Metabolites in embryonic day 10.5 mouse placenta from Akita diabetic versus wild-type dams

Placentas were taken at embryonic day 10.5 from pregnancies in hyperglycemic Akita dams, which carry an Ins2 mutation that impairs insulin production, and in wild-type dams. Each dam was fasted overnight and infused with 13C-glucose for three hours before the tissue was collected. Metabolites were profiled by HILIC LC-MS in negative ion mode.

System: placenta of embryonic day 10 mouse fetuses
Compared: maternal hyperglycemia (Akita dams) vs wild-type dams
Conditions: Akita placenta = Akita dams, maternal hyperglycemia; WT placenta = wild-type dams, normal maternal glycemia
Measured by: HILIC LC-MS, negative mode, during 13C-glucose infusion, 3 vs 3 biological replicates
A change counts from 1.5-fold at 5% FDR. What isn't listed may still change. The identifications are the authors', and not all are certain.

Of 88 compounds compared, 1 was higher and none lower in “Akita placenta” than in “WT placenta”.

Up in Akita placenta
Glucose: 10×, q=0.007.

Glucose is about tenfold higher in placentas from diabetic dams. The placenta is perfused with maternal blood and contains maternal tissue, so part of this signal may come directly from the mother's raised blood glucose.